# CTSD Cathepsin D, Felis catus

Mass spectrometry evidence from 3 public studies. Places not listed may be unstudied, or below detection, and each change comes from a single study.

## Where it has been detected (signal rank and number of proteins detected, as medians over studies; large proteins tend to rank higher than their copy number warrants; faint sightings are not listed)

- oocytes | #310 of 3200 (1 study)
- connective tissue | #410 of 1800 (1 study)
- blood serum | #470 of 1600 (1 study)
- skeletal muscle | #660 of 2100 (1 study)